# Arabidopsis thaliana Glucan endo-1,3-beta-glucosidase 3 (At2g01630)

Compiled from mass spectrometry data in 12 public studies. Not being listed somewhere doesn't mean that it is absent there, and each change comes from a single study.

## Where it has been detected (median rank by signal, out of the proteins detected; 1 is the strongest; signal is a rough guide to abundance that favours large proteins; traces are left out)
root — no. 2800 of 7600 (3 studies, 2200 to 3400)
shoot — no. 2600 of 6100 (2 studies, 2400 to 2800)
seed — no. 3000 of 7800 (1 study)
whole plant — no. 2900 of 6500 (3 studies, 1700 to 4400)
seedling — no. 3200 of 6200 (4 studies, 2800 to 3700)

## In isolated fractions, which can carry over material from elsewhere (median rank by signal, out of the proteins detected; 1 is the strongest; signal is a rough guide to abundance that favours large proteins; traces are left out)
cultured cells, clathrin-coated vesicles — no. 600 of 3400 (1 study)
root, plasma membrane — no. 1100 of 4800 (1 study)

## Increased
nitrogen starvation vs control with nitrogen — Arabidopsis thaliana Col-0 plants — 3.2× (n=4)

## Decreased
carbon starvation vs control with carbon, in atg7 knockout — Arabidopsis thaliana plants — 1.9× (n=4)
carbon starvation vs control with carbon, in atg8 nine-gene mutant — Arabidopsis thaliana plants — 2.4× (n=4)